== ATP-binding cassette, sub-family A (ABC1), member 8 (ABCA8), Equus caballus [ENSECAP00000017480] ==

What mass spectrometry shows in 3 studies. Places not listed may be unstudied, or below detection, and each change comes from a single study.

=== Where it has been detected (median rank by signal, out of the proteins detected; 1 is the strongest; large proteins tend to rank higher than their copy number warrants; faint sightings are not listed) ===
* right ventricle | no. 1000 of 4600 (1 study)
* left ventricle | no. 1300 of 4500 (1 study)
* right atrium | no. 1400 of 3900 (2 studies, 860 to 2000)
* left atrium | no. 1600 of 3800 (2 studies, 1100 to 2100)
* endometrium | no. 1400 of 2000 (1 study)